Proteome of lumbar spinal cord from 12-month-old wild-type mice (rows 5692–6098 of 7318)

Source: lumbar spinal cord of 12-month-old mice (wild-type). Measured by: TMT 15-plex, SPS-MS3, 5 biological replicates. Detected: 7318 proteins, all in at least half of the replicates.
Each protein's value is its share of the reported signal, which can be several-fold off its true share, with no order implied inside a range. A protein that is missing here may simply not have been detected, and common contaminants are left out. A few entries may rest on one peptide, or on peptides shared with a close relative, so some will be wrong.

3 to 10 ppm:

| Gene name | Accession | Description |
| --- | --- | --- |
| Abca9 | Q8K449 | ATP-binding cassette sub-family A member 9 |
| Abcc5 | Q9R1X5 | ATP-binding cassette sub-family C member 5 |
| Ace2 | Q8R0I0 | Angiotensin-converting enzyme 2 |
| Ada | P03958 | Adenosine deaminase |
| Adipor1 | Q91VH1 | Adiponectin receptor protein 1 |
| Afap1 | Q80YS6 | Actin filament-associated protein 1 |
| Akain1 | G3UWD5 | A-kinase anchor protein inhibitor 1 |
| Ambp | Q07456 | Protein AMBP |
| Amigo1 | Q80ZD8 | Amphoterin-induced protein 1 |
| Ankrd27 | Q3UMR0 | Ankyrin repeat domain-containing protein 27 |
| Ankrd46 | Q8BTZ5 | Ankyrin repeat domain-containing protein 46 |
| Appbp2 | Q9DAX9 | Amyloid protein-binding protein 2 |
| Aqr | Q8CFQ3 | RNA helicase aquarius |
| Arfrp1 | Q8BXL7 | ADP-ribosylation factor-related protein 1 |
| Arhgef10l | A2AWP8 | Rho guanine nucleotide exchange factor 10-like protein |
| Arhgef4 | Q7TNR9 | Rho guanine nucleotide exchange factor 4 |
| Arhgef40 | Q3UPH7 | Rho guanine nucleotide exchange factor 40 |
| Ark2n | Q8BH50 | Protein ARK2N |
| Arl4c | P61208 | ADP-ribosylation factor-like protein 4C |
| Atp11a | P98197 | Phospholipid-transporting ATPase IH |
| Atrx | Q61687 | Transcriptional regulator ATRX |
| Bbs7 | Q8K2G4 | BBSome complex member BBS7 |
| Bche | Q03311 | Cholinesterase |
| Bet1l | O35153 | BET1-like protein |
| Birc2 | Q62210 | Baculoviral IAP repeat-containing protein 2 |
| Bloc1s2 | Q9CWG9 | Biogenesis of lysosome-related organelles complex 1 subunit 2 |
| Bnip3l | Q9Z2F7 | BCL2/adenovirus E1B 19 kDa protein-interacting protein 3-like |
| Btd | Q8CIF4 | Biotinidase |
| Bzw2 | Q91VK1 | eIF5-mimic protein 1 |
| C5 | P06684 | Complement C5 |
| Cacng7 | P62956 | Voltage-dependent calcium channel gamma-7 subunit |
| Camk2n2 | Q78WH7 | Calcium/calmodulin-dependent protein kinase II inhibitor 2 |
| Cbln4 | Q8BME9 | Cerebellin-4 |
| Cd180 | Q62192 | CD180 antigen |
| Cd1d1 | P11609 | Antigen-presenting glycoprotein CD1d1 |
| Cdc26 | Q99JP4 | Anaphase-promoting complex subunit CDC26 |
| Cdc42bpg | Q80UW5 | Serine/threonine-protein kinase MRCK gamma |
| Cdc42se2 | Q8BGH7 | CDC42 small effector protein 2 |
| Cdk2ap1 | O35207 | Cyclin-dependent kinase 2-associated protein 1 |
| Cers4 | Q9D6J1 | Ceramide synthase 4 |
| Cgnl1 | Q6AW69 | Cingulin-like protein 1 |
| Ciao2a | Q9DCL2 | Cytosolic iron-sulfur assembly component 2A |
| Cln8 | Q9QUK3 | Protein CLN8 |
| Cntn4 | Q69Z26 | Contactin-4 |
| Cntnap4 | Q99P47 | Contactin-associated protein-like 4 |
| Cog1 | Q9Z160 | Conserved oligomeric Golgi complex subunit 1 |
| Cox17 | P56394 | Cytochrome c oxidase copper chaperone |
| Cox7a1 | P56392 | Cytochrome c oxidase subunit 7A1, mitochondrial |
| Cpn1 | Q9JJN5 | Carboxypeptidase N catalytic chain |
| Cpsf7 | Q8BTV2 | Cleavage and polyadenylation specificity factor subunit 7 |
| Crebbp | P45481 | Histone lysine acetyltransferase CREBBP |
| Creld2 | Q9CYA0 | Protein disulfide isomerase Creld2 |
| Crtc3 | Q91X84 | CREB-regulated transcription coactivator 3 |
| Crygs | O35486 | Gamma-crystallin S |
| Csnk1g3 | Q8C4X2 | Casein kinase I isoform gamma-3 |
| Ctdp1 | Q7TSG2 | RNA polymerase II subunit A C-terminal domain phosphatase |
| Ctdsp1 | P58466 | Carboxy-terminal domain RNA polymerase II polypeptide A small phosphatase 1 |
| Cuedc1 | Q8R3V6 | CUE domain-containing protein 1 |
| Custos | Q3UY34 | Protein CUSTOS |
| Cyp4f14 | Q9EP75 | Leukotriene-B4 omega-hydroxylase 3 |
| Cyp4x1 | Q6A152 | Cytochrome P450 4X1 |
| Dbndd1 | Q9CZ00 | Dysbindin domain-containing protein 1 |
| Dcaf5 | Q80T85 | DDB1- and CUL4-associated factor 5 |
| Ddx50 | Q99MJ9 | ATP-dependent RNA helicase DDX50 |
| Dennd1a | Q8K382 | DENN domain-containing protein 1A |
| Dhfr | P00375 | Dihydrofolate reductase |
| Dhx57 | Q6P5D3 | Putative ATP-dependent RNA helicase DHX57 |
| Dkk3 | Q9QUN9 | Dickkopf-related protein 3 |
| Dnaaf5 | B9EJR8 | Dynein axonemal assembly factor 5 |
| Dnajc24 | Q91ZF0 | DnaJ homolog subfamily C member 24 |
| Dnajc30 | P59041 | DnaJ homolog subfamily C member 30, mitochondrial |
| Dner | Q8JZM4 | Delta and Notch-like epidermal growth factor-related receptor |
| Dop1a | Q8BL99 | Protein DOP1A |
| Dop1b | Q3UHQ6 | Protein DOP1B |
| Dpagt1 | P42867 | UDP-N-acetylglucosamine--dolichyl-phosphate N-acetylglucosaminephosphotransferase |
| Dph1 | Q5NCQ5 | 2-(3-amino-3-carboxypropyl)histidine synthase subunit 1 |
| DSCC1 | Q14AI0 | Sister chromatid cohesion protein DCC1 |
| Dusp26 | Q9D700 | Dual specificity protein phosphatase 26 |
| Dvl3 | Q61062 | Segment polarity protein dishevelled homolog DVL-3 |
| Dzip3 | Q7TPV2 | E3 ubiquitin-protein ligase DZIP3 |
| Ece1 | Q4PZA2 | Endothelin-converting enzyme 1 |
| Efnb2 | P52800 | Ephrin-B2 |
| Egln1 | Q91YE3 | Egl nine homolog 1 |
| Eif2s3y | Q9Z0N2 | Eukaryotic translation initiation factor 2 subunit 3, Y-linked |
| Eloa | Q8CB77 | Elongin-A |
| Exd2 | Q8VEG4 | Exonuclease 3'-5' domain-containing protein 2 |
| Exosc5 | Q9CRA8 | Exosome complex component RRP46 |
| Exosc8 | Q9D753 | Exosome complex component RRP43 |
| Exosc9 | Q9JHI7 | Exosome complex component RRP45 |
| Fam110b | Q8C739 | Protein FAM110B |
| Fbxl17 | Q9QZN1 | F-box/LRR-repeat protein 17 |
| Fbxl8 | Q8CIG9 | F-box/LRR-repeat protein 8 |
| Fbxo38 | Q8BMI0 | F-box only protein 38 |
| Fbxo4 | Q8CHQ0 | F-box only protein 4 |
| Fbxo42 | Q6PDJ6 | F-box only protein 42 |
| Fgf13 | P70377 | Fibroblast growth factor 13 |
| Fhip1b | Q3U2I3 | FHF complex subunit HOOK-interacting protein 1B |
| Flrt1 | Q6RKD8 | Leucine-rich repeat transmembrane protein FLRT1 |
| Foxj3 | Q8BUR3 | Forkhead box protein J3 |
| Fv1 | P70213 | Friend virus susceptibility protein 1 |
| Galns | Q571E4 | N-acetylgalactosamine-6-sulfatase |
| Galnt2 | Q6PB93 | Polypeptide N-acetylgalactosaminyltransferase 2 |
| Garnl3 | Q3V0G7 | GTPase-activating Rap/Ran-GAP domain-like protein 3 |
| Gbp3 | Q61107 | Guanylate-binding protein 3 |
| Gdpd2 | Q9ESM6 | Glycerophosphoinositol inositolphosphodiesterase GDPD2 |
| Gigyf1 | Q99MR1 | GRB10-interacting GYF protein 1 |
| Gjb2 | Q00977 | Gap junction beta-2 protein |
| Gne | Q91WG8 | Bifunctional UDP-N-acetylglucosamine 2-epimerase/N-acetylmannosamine kinase |
| Golph3l | Q8R088 | Golgi phosphoprotein 3-like |
| Gpam | Q61586 | Glycerol-3-phosphate acyltransferase 1, mitochondrial |
| Gpat4 | Q8K2C8 | Glycerol-3-phosphate acyltransferase 4 |
| Gpc4 | P51655 | Glypican-4 |
| Gpkow | Q56A08 | G-patch domain and KOW motifs-containing protein |
| Gpr107 | Q8BUV8 | Protein GPR107 |
| Gpr89 | Q8BS95 | Golgi pH regulator |
| Gtf3c4 | Q8BMQ2 | General transcription factor 3C polypeptide 4 |
| Gtpbp4 | Q99ME9 | GTP-binding protein 4 |
| Gzf1 | Q4VBD9 | GDNF-inducible zinc finger protein 1 |
| H2ac21 | Q64522 | Histone H2A type 2-B |
| Hikeshi | Q9DD02 | Protein Hikeshi |
| Hmox1 | P14901 | Heme oxygenase 1 |
| Hspa1a | Q61696 | Heat shock 70 kDa protein 1A |
| Ibtk | Q6ZPR6 | Inhibitor of Bruton tyrosine kinase |
| Icam1 | P13597 | Intercellular adhesion molecule 1 |
| Iffo1 | Q8BXL9 | Non-homologous end joining factor IFFO1 |
| Igsf9b | E9PZ19 | Protein turtle homolog B |
| Impdh1 | P50096 | Inosine-5'-monophosphate dehydrogenase 1 |
| Insig2 | Q91WG1 | Insulin-induced gene 2 protein |
| Ipo13 | Q8K0C1 | Importin-13 |
| Irf2bp1 | Q8R3Y8 | Interferon regulatory factor 2-binding protein 1 |
| Irs2 | P81122 | Insulin receptor substrate 2 |
| Jcad | Q5DTX6 | Junctional cadherin 5-associated protein |
| Kcnb2 | A6H8H5 | Potassium voltage-gated channel subfamily B member 2 |
| Kcnh2 | O35219 | Voltage-gated inwardly rectifying potassium channel KCNH2 |
| Kctd7 | Q8BJK1 | BTB/POZ domain-containing protein KCTD7 |
| Kiaa0319l | Q8K135 | Dyslexia-associated protein KIAA0319-like protein |
| Klc3 | Q91W40 | Kinesin light chain 3 |
| Ksr2 | Q3UVC0 | Kinase suppressor of Ras 2 |
| Larp4 | Q8BWW4 | La-related protein 4 |
| Lgi4 | Q8K1S1 | Leucine-rich repeat LGI family member 4 |
| Lmtk2 | Q3TYD6 | Serine/threonine-protein kinase LMTK2 |
| Lrrc7 | Q80TE7 | Leucine-rich repeat-containing protein 7 |
| Lsm3 | P62311 | U6 snRNA-associated Sm-like protein LSm3 |
| Ltf | P08071 | Lactotransferrin |
| Lyn | P25911 | Tyrosine-protein kinase Lyn |
| Lzts2 | Q91YU6 | Leucine zipper putative tumor suppressor 2 |
| Man1b1 | A2AJ15 | Endoplasmic reticulum mannosyl-oligosaccharide 1,2-alpha-mannosidase |
| Man2a2 | Q8BRK9 | Alpha-mannosidase 2x |
| Man2b1 | O09159 | Lysosomal alpha-mannosidase |
| Maneal | Q6P1J0 | Glycoprotein endo-alpha-1,2-mannosidase-like protein |
| Mapk14 | P47811 | Mitogen-activated protein kinase 14 |
| Mb21d2 | Q8C525 | Nucleotidyltransferase MB21D2 |
| Mbl1 | P39039 | Mannose-binding protein A |
| Mbnl2 | Q8C181 | Muscleblind-like protein 2 |
| Megf10 | Q6DIB5 | Multiple epidermal growth factor-like domains protein 10 |
| Mettl9 | Q9EPL4 | Protein-L-histidine N-pros-methyltransferase |
| Mfsd2b | Q3T9M1 | Sphingosine-1-phosphate transporter MFSD2B |
| Mocs2 | Q9Z223 | Molybdopterin synthase catalytic subunit |
| Mon1a | Q6PDG8 | Vacuolar fusion protein MON1 homolog A |
| Morf4l2 | Q9R0Q4 | Mortality factor 4-like protein 2 |
| Mpp7 | Q8BVD5 | MAGUK p55 subfamily member 7 |
| Mpzl1 | Q3TEW6 | Myelin protein zero-like protein 1 |
| Mrc1 | Q61830 | Macrophage mannose receptor 1 |
| mt-Co3 | P00416 | Cytochrome c oxidase subunit 3 |
| Mtcl1 | Q3UHU5 | Microtubule cross-linking factor 1 |
| Mtif3 | Q9CZD5 | Translation initiation factor IF-3, mitochondrial |
| Mtmr3 | Q8K296 | Phosphatidylinositol-3,5-bisphosphate 3-phosphatase MTMR3 |
| Mtrfr | Q80VP5 | Mitochondrial translation release factor in rescue |
| Nacc2 | Q9DCM7 | Nucleus accumbens-associated protein 2 |
| Ncf1 | Q09014 | Neutrophil cytosol factor 1 |
| Nedd1 | P33215 | Protein NEDD1 |
| Neu4 | Q8BZL1 | Sialidase-4 |
| Nfx1 | B1AY10 | Transcriptional repressor NF-X1 |
| Nkain2 | Q4PNJ2 | Sodium/potassium-transporting ATPase subunit beta-1-interacting protein 2 |
| Nosip | Q9D6T0 | Nitric oxide synthase-interacting protein |
| Nprl3 | Q8VIJ8 | GATOR1 complex protein NPRL3 |
| Nsg2 | P47759 | Neuronal vesicle trafficking-associated protein 2 |
| Nsun7 | Q14AW5 | Putative methyltransferase NSUN7 |
| Nwd2 | Q6P5U7 | NACHT and WD repeat domain-containing protein 2 |
| Opalin | Q7M750 | Opalin |
| Oprm1 | P42866 | Mu-type opioid receptor |
| Otud7a | Q8R554 | OTU domain-containing protein 7A |
| P01631 | P01631 | Ig kappa chain V-II region 26-10 |
| Paqr8 | Q80ZE5 | Membrane progestin receptor beta |
| Parp3 | Q3ULW8 | Protein mono-ADP-ribosyltransferase PARP3 |
| Parvb | Q9ES46 | Beta-parvin |
| Patz1 | Q5NBY9 | POZ (BTB) and AT hook-containing zinc finger 1 |
| Pde11a | P0C1Q2 | Dual 3',5'-cyclic-AMP and -GMP phosphodiesterase 11A |
| Pdpn | Q62011 | Podoplanin |
| Pdzd11 | Q9CZG9 | PDZ domain-containing protein 11 |
| Pex10 | B1AUE5 | Peroxisome biogenesis factor 10 |
| Phka2 | Q8BWJ3 | Phosphorylase b kinase regulatory subunit alpha, liver isoform |
| Pik3c2a | Q61194 | Phosphatidylinositol 4-phosphate 3-kinase C2 domain-containing subunit alpha |
| Pik3r2 | O08908 | Phosphatidylinositol 3-kinase regulatory subunit beta |
| Pip4p2 | Q9CZX7 | Type 2 phosphatidylinositol 4,5-bisphosphate 4-phosphatase |
| Pla2g15 | Q8VEB4 | Lysosomal phospholipase A and acyltransferase |
| Plch2 | A2AP18 | 1-phosphatidylinositol 4,5-bisphosphate phosphodiesterase eta-2 |
| Plek | Q9JHK5 | Pleckstrin |
| Plekhb2 | Q9QZC7 | Pleckstrin homology domain-containing family B member 2 |
| Plod1 | Q9R0E2 | Procollagen-lysine,2-oxoglutarate 5-dioxygenase 1 |
| Plppr4 | Q7TME0 | Phospholipid phosphatase-related protein type 4 |
| Pm20d1 | Q8C165 | N-fatty-acyl-amino acid synthase/hydrolase PM20D1 |
| Ppp1r14b | Q62084 | Protein phosphatase 1 regulatory subunit 14B |
| Ppp1r37 | Q8BKR5 | Protein phosphatase 1 regulatory subunit 37 |
| Prkab1 | Q9R078 | 5'-AMP-activated protein kinase subunit beta-1 |
| Psme4 | Q5SSW2 | Proteasome activator complex subunit 4 |
| Psmg3 | Q9CZH3 | Proteasome assembly chaperone 3 |
| Pstpip2 | Q99M15 | Proline-serine-threonine phosphatase-interacting protein 2 |
| Ptpn2 | Q06180 | Tyrosine-protein phosphatase non-receptor type 2 |
| Ptprt | Q99M80 | Receptor-type tyrosine-protein phosphatase T |
| Q8C5K5 | Q8C5K5 | Uncharacterized protein CXorf38 homolog |
| Q922M7 | Q922M7 | Ashwin |
| Rab32 | Q9CZE3 | Ras-related protein Rab-32 |
| Rab3d | P35276 | Ras-related protein Rab-3D |
| Rabl2 | E9Q9D5 | Rab-like protein 2A |
| Rad21 | Q61550 | Double-strand-break repair protein rad21 homolog |
| Ranbp10 | Q6VN19 | Ran-binding protein 10 |
| Rassf5 | Q5EBH1 | Ras association domain-containing protein 5 |
| Rbms3 | Q8BWL5 | RNA-binding motif, single-stranded-interacting protein 3 |
| Ret | P35546 | Proto-oncogene tyrosine-protein kinase receptor Ret |
| Rfesd | Q8K2P6 | Rieske domain-containing protein |
| Rft1 | Q8C3B8 | Man(5)GlcNAc(2)-PP-dolichol translocation protein RFT1 |
| Rhpn2 | Q8BWR8 | Rhophilin-2 |
| Ring1 | O35730 | E3 ubiquitin-protein ligase RING1 |
| Rnd2 | Q9QYM5 | Rho-related GTP-binding protein RhoN |
| Rnf170 | Q8CBG9 | E3 ubiquitin-protein ligase RNF170 |
| Romo1 | P60603 | Reactive oxygen species modulator 1 |
| Rpia | P47968 | Ribose-5-phosphate isomerase |
| Rrm1 | P07742 | Ribonucleoside-diphosphate reductase large subunit |
| Rrp1 | P56183 | Ribosomal RNA processing protein 1 homolog A |
| Rrs1 | Q9CYH6 | Ribosome biogenesis regulatory protein homolog |
| Rsl1d1 | Q8BVY0 | Ribosomal L1 domain-containing protein 1 |
| Sdhaf1 | Q3U276 | Succinate dehydrogenase assembly factor 1, mitochondrial |
| Selenos | Q9BCZ4 | Selenoprotein S |
| Sema4f | Q9Z123 | Semaphorin-4F |
| Serpini1 | O35684 | Neuroserpin |
| Setx | A2AKX3 | Probable helicase senataxin |
| Sf3b4 | Q8QZY9 | Splicing factor 3B subunit 4 |
| Sfxn4 | Q925N1 | Sideroflexin-4 |
| Sgo2a | Q7TSY8 | Shugoshin 2A |
| Sharpin | Q91WA6 | Sharpin |
| Slain1 | Q68FF7 | SLAIN motif-containing protein 1 |
| Slc13a1 | Q9JHI4 | Solute carrier family 13 member 1 |
| Slc23a2 | Q9EPR4 | Solute carrier family 23 member 2 |
| Slc25a32 | Q8BMG8 | Solute carrier family 25 member 32 |
| Slc43a3 | A2AVZ9 | Equilibrative nucleobase transporter 1 |
| Slc4a7 | Q8BTY2 | Sodium bicarbonate cotransporter 3 |
| Slc5a7 | Q8BGY9 | High affinity choline transporter 1 |
| Slco3a1 | Q8R3L5 | Solute carrier organic anion transporter family member 3A1 |
| Smim13 | E9Q942 | Small integral membrane protein 13 |
| Smpd4 | Q6ZPR5 | Sphingomyelin phosphodiesterase 4 |
| Smpdl3a | P70158 | Cyclic GMP-AMP phosphodiesterase SMPDL3A |
| Smyd3 | Q9CWR2 | Histone-lysine N-methyltransferase SMYD3 |
| Snx24 | Q9CRB0 | Sorting nexin-24 |
| Sos2 | Q02384 | Son of sevenless homolog 2 |
| Spats2l | Q91WJ7 | SPATS2-like protein |
| Spg21 | Q9CQC8 | Maspardin |
| Spin1 | Q61142 | Spindlin-1 |
| Spns1 | Q8R0G7 | Protein spinster homolog 1 |
| Sptlc3 | Q8BG54 | Serine palmitoyltransferase 3 |
| Srek1 | Q8BZX4 | Splicing regulatory glutamine/lysine-rich protein 1 |
| Stk11ip | Q3TAA7 | Serine/threonine-protein kinase 11-interacting protein |
| Strip2 | Q8C9H6 | Striatin-interacting proteins 2 |
| Sugct | Q7TNE1 | Succinyl-CoA:glutarate CoA-transferase |
| Sult1a1 | P52840 | Sulfotransferase 1A1 |
| Sumo3 | Q9Z172 | Small ubiquitin-related modifier 3 |
| Surf6 | P70279 | Surfeit locus protein 6 |
| Syngr2 | O55101 | Synaptogyrin-2 |
| Tab3 | Q571K4 | TGF-beta-activated kinase 1 and MAP3K7-binding protein 3 |
| Terf2 | O35144 | Telomeric repeat-binding factor 2 |
| Thbd | P15306 | Thrombomodulin |
| Thg1l | Q9CY52 | Probable tRNA(His) guanylyltransferase |
| Thoc3 | Q8VE80 | THO complex subunit 3 |
| Thoc5 | Q8BKT7 | THO complex subunit 5 homolog |
| Timp3 | P39876 | Metalloproteinase inhibitor 3 |
| Tmed3 | Q78IS1 | Transmembrane emp24 domain-containing protein 3 |
| Tmeff1 | Q6PFE7 | Tomoregulin-1 |
| Tmem168 | Q91VX9 | Transmembrane protein 168 |
| Tmem175 | Q9CXY1 | Endosomal/lysosomal proton channel TMEM175 |
| Tmem214 | Q8BM55 | Transmembrane protein 214 |
| Tmem222 | Q8BVA2 | Transmembrane protein 222 |
| Tmem258 | P61166 | Dolichyl-diphosphooligosaccharide--protein glycosyltransferase subunit TMEM258 |
| Tmem94 | Q7TSH8 | Transmembrane protein 94 |
| Tnk2 | O54967 | Activated CDC42 kinase 1 |
| Tor1b | Q9ER41 | Torsin-1B |
| Tpk1 | Q9R0M5 | Thiamine pyrophosphokinase 1 |
| Tprkb | Q8QZZ7 | EKC/KEOPS complex subunit Tprkb |
| Tram1 | Q91V04 | Translocating chain-associated membrane protein 1 |
| Trarg1 | Q8C838 | Trafficking regulator of GLUT4 1 |
| Trmt10c | Q3UFY8 | tRNA methyltransferase 10 homolog C |
| Tspan13 | Q9D8C2 | Tetraspanin-13 |
| Ttc33 | Q9D6K7 | Tetratricopeptide repeat protein 33 |
| Ttc4 | Q8R3H9 | Tetratricopeptide repeat protein 4 |
| Ttll1 | Q91V51 | Polyglutamylase complex subunit TTLL1 |
| Ttpal | Q9D3D0 | Alpha-tocopherol transfer protein-like |
| Ufsp1 | Q9CZP0 | Ufm1-specific protease 1 |
| Urgcp | Q5NCI0 | Up-regulator of cell proliferation |
| Usp12 | Q9D9M2 | Ubiquitin carboxyl-terminal hydrolase 12 |
| Vldlr | P98156 | Very low-density lipoprotein receptor |
| Vmp1 | Q99KU0 | Vacuole membrane protein 1 |
| Vps37a | Q8CHS8 | Vacuolar protein sorting-associated protein 37A |
| Vwa5b2 | Q3UR50 | von Willebrand factor A domain-containing protein 5B2 |
| Wdfy2 | Q8BUB4 | WD repeat and FYVE domain-containing protein 2 |
| Wdr24 | Q8CFJ9 | GATOR2 complex protein WDR24 |
| Wdr59 | Q8C0M0 | GATOR2 complex protein WDR59 |
| Wdr6 | Q99ME2 | tRNA (34-2'-O)-methyltransferase regulator WDR6 |
| Wipf1 | Q8K1I7 | WAS/WASL-interacting protein family member 1 |
| Xiap | Q60989 | E3 ubiquitin-protein ligase XIAP |
| Xkr6 | E9Q6C8 | XK-related protein 6 |
| Xrcc5 | P27641 | X-ray repair cross-complementing protein 5 |
| Yap1 | P46938 | Transcriptional coactivator YAP1 |
| Yrdc | Q3U5F4 | Threonylcarbamoyl-AMP synthase |
| Zbtb20 | Q8K0L9 | Zinc finger and BTB domain-containing protein 20 |
| Zc3h4 | Q6ZPZ3 | Zinc finger CCCH domain-containing protein 4 |
| Zc3hc1 | Q80YV2 | Zinc finger C3HC-type protein 1 |
| Zcchc17 | Q9ESX4 | Zinc finger CCHC domain-containing protein 17 |
| Zcchc24 | B2RVL6 | Zinc finger CCHC domain-containing protein 24 |
| Zfyve21 | Q8VCM3 | Zinc finger FYVE domain-containing protein 21 |
| Zmat2 | Q9CPW7 | Zinc finger matrin-type protein 2 |

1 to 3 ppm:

| Gene | Protein id | Protein |
| --- | --- | --- |
| Acta1 | P68134 | Actin, alpha skeletal muscle |
| Actmap | J3QPC3 | Actin maturation protease |
| Adgrb1 | Q3UHD1 | Adhesion G protein-coupled receptor B1 |
| Adgre5 | Q9Z0M6 | Adhesion G protein-coupled receptor E5 |
| Ano3 | A2AHL1 | Anoctamin-3 |
| Aoc3 | O70423 | Amine oxidase [copper-containing] 3 |
| Asic2 | Q925H0 | Acid-sensing ion channel 2 |
| Atp2a3 | Q64518 | Sarcoplasmic/endoplasmic reticulum calcium ATPase 3 |
| Brinp3 | Q499E0 | BMP/retinoic acid-inducible neural-specific protein 3 |
| Cd68 | P31996 | Macrosialin |
| Cdc27 | A2A6Q5 | Cell division cycle protein 27 homolog |
| Cdk11b | P24788 | Cyclin-dependent kinase 11B |
| Chac2 | Q9CQG1 | Putative glutathione-specific gamma-glutamylcyclotransferase 2 |
| Cstf1 | Q99LC2 | Cleavage stimulation factor subunit 1 |
| Ctdnep1 | Q3TP92 | CTD nuclear envelope phosphatase 1 |
| Cux1 | P70403 | Protein CASP |
| Dbndd2 | Q9CRD4 | Dysbindin domain-containing protein 2 |
| Dcun1d5 | Q9CXV9 | DCN1-like protein 5 |
| Ddx20 | Q9JJY4 | Probable ATP-dependent RNA helicase DDX20 |
| Dera | Q91YP3 | Deoxyribose-phosphate aldolase |
| Ears2 | Q9CXJ1 | Nondiscriminating glutamyl-tRNA synthetase EARS2, mitochondrial |
| Ebna1bp2 | Q9D903 | Probable rRNA-processing protein EBP2 |
| Exosc4 | Q921I9 | Exosome complex component RRP41 |
| Fgfr1 | P16092 | Fibroblast growth factor receptor 1 |
| Fuca1 | Q99LJ1 | Tissue alpha-L-fucosidase |
| Garem1 | Q3UFT3 | GRB2-associated and regulator of MAPK protein |
| Gas6 | Q61592 | Growth arrest-specific protein 6 |
| Gdap2 | Q9DBL2 | Ganglioside-induced differentiation-associated protein 2 |
| Gfod2 | Q9CYH5 | Glucose-fructose oxidoreductase domain-containing protein 2 |
| Glyat | Q91XE0 | Glycine N-acyltransferase |
| Gpx7 | Q99LJ6 | Glutathione peroxidase 7 |
| Grid1 | Q61627 | Glutamate receptor ionotropic, delta-1 |
| Hoxb8 | P09632 | Homeobox protein Hox-B8 |
| Hpf1 | Q8CFE2 | Histone PARylation factor 1 |
| Ift140 | E9PY46 | Intraflagellar transport protein 140 homolog |
| Kank3 | Q9Z1P7 | KN motif and ankyrin repeat domain-containing protein 3 |
| Lrrc20 | Q8CI70 | Leucine-rich repeat-containing protein 20 |
| Lsm1 | Q8VC85 | U6 snRNA-associated Sm-like protein LSm1 |
| Mbd3 | Q9Z2D8 | Methyl-CpG-binding domain protein 3 |
| Mepce | Q8K3A9 | 7SK snRNA methylphosphate capping enzyme |
| Mfap3 | Q922T2 | Microfibril-associated glycoprotein 3 |
| Morf4l1 | P60762 | Mortality factor 4-like protein 1 |
| Mrgprd | Q91ZB8 | Mas-related G-protein coupled receptor member D |
| Msh2 | P43247 | DNA mismatch repair protein Msh2 |
| Nkiras1 | Q8CEC5 | NF-kappa-B inhibitor-interacting Ras-like protein 1 |
| Nprl2 | Q9WUE4 | GATOR1 complex protein NPRL2 |
| Pex16 | Q91XC9 | Peroxisomal membrane protein PEX16 |
| Plcd3 | Q8K2J0 | 1-phosphatidylinositol 4,5-bisphosphate phosphodiesterase delta-3 |
| Plekha4 | Q8VC98 | Pleckstrin homology domain-containing family A member 4 |
| Polr2m | Q6P6I6 | DNA-directed RNA polymerase II subunit GRINL1A |
| Ppp1r1a | Q9ERT9 | Protein phosphatase 1 regulatory subunit 1A |
| Ppp1r3e | Q8BRJ4 | Protein phosphatase 1 regulatory subunit 3E |
| Ptdss2 | Q9Z1X2 | Phosphatidylserine synthase 2 |
| Q8WUR0 | Q8WUR0 | Protein C19orf12 homolog |
| Q9CRC3 | Q9CRC3 | UPF0235 protein C15orf40 homolog |
| Q9CYS6 | Q9CYS6 | Uncharacterized protein C2orf72 homolog |
| Rai14 | Q9EP71 | Ankycorbin |
| Rc3h1 | Q4VGL6 | Roquin-1 |
| Rit1 | P70426 | GTP-binding protein Rit1 |
| Rwdd2a | Q9D9S3 | RWD domain-containing protein 2A |
| Rwdd4 | Q9CPR1 | RWD domain-containing protein 4 |
| Shpk | Q9D5J6 | Sedoheptulokinase |
| Smco3 | Q8BQM7 | Single-pass membrane and coiled-coil domain-containing protein 3 |
| Soat1 | Q61263 | Sterol O-acyltransferase 1 |
| Sorcs3 | Q8VI51 | VPS10 domain-containing receptor SorCS3 |
| Sppl2a | Q9JJF9 | Signal peptide peptidase-like 2A |
| Sptlc2 | P97363 | Serine palmitoyltransferase 2 |
| St8sia3 | Q64689 | Alpha-N-acetylneuraminate alpha-2,8-sialyltransferase ST8SIA3 |
| Supt7l | Q9CZV5 | STAGA complex 65 subunit gamma |
| Tbl3 | Q8C4J7 | Transducin beta-like protein 3 |
| Telo2 | Q9DC40 | Telomere length regulation protein TEL2 homolog |
| Tmem209 | Q8BRG8 | Transmembrane protein 209 |
| Tmem237 | Q3V0J1 | Transmembrane protein 237 |
| Tmem256 | Q5F285 | Transmembrane protein 256 |
| Tmem266 | Q8BZB3 | Transmembrane protein 266 |
| Tpd52l1 | O54818 | Tumor protein D53 |
| Tradd | Q3U0V2 | Tumor necrosis factor receptor type 1-associated DEATH domain protein |
| Trip6 | Q9Z1Y4 | Thyroid receptor-interacting protein 6 |
| Triqk | B2B9E1 | Triple QxxK/R motif-containing protein |
| Trpm7 | Q923J1 | Transient receptor potential cation channel subfamily M member 7 |
| Ttc39a | A2ACP1 | Tetratricopeptide repeat protein 39A |
| Ttn | A2ASS6 | Titin |
| Tulp4 | Q9JIL5 | Tubby-related protein 4 |
| Unk | Q8BL48 | RING finger protein unkempt homolog |
| Usp34 | Q6ZQ93 | Ubiquitin carboxyl-terminal hydrolase 34 |
| Zfp37 | P17141 | Zinc finger protein 37 |
| Zmynd19 | Q9CQG3 | Zinc finger MYND domain-containing protein 19 |
| Zswim8 | Q3UHH1 | Zinc finger SWIM domain-containing protein 8 |